**Crtap, Cartilage associated protein, Rattus norvegicus [A0A096MK61]**

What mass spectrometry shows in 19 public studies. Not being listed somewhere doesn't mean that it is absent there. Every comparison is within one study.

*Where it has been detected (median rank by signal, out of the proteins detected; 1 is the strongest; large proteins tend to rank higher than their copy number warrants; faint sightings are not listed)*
  RCS cells — #360 of 3400 (1 study)
  bone marrow mesenchymal stromal cells — #780 of 7300 (1 study)
  astrocytes — #700 of 3700 (1 study)
  cardiac fibroblasts — #740 of 2800 (1 study)
  atrial cardiomyocytes — #1000 of 4400 (1 study)
  cardiomyocyte-neuron co-culture — #810 of 2500 (1 study)
  Sertoli cells — #1400 of 4400 (1 study)
  cardiomyocytes — #1400 of 4000 (3 studies, 1400 to 2400)
  ovary — #1200 of 2400 (1 study)
  kidney tubules — #2100 of 5900 (1 study)
  spinal cord — #2700 of 7100 (1 study)
  glomerulus — #2500 of 6200 (1 study)
  kidney — #3200 of 7600 (2 studies, 2200 to 4100)
  neurointermediate lobe of pituitary — #3200 of 7800 (1 study)
  spermatocytes — #3000 of 4300 (1 study)
  INS-1E cells — #6900 of 10000 (1 study)

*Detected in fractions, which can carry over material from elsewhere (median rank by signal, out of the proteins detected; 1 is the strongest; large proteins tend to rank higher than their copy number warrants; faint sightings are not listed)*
  cardiomyocytes, membranes and myofilaments — #390 of 1500 (1 study)

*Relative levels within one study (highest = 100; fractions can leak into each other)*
  fractions of INS-1E cells: nucleus 100, membranes 23, whole 16

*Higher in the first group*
  neonatal rat ventricular myocytes in culture | Tbx18 transduction vs GFP transduction | 1.4× (n=5)

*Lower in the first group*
  angiotumoroids of primary rat breast tumor cells co-cultured with adipose-derived microvascular fragments in low-attachment culture vs spheroids of primary rat breast tumor cells grown in low-attachment culture | angiotumoroid (tumor cells plus microvascular fragments) vs tumor cell spheroid | 1.6× (n=4)

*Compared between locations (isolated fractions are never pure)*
  Rattus norvegicus | cardiac fibroblasts vs cardiomyocytes | 2.7× higher (n=3)
  Rattus norvegicus INS-1E cells | nucleus vs total lysate | 5.7× higher (n=3)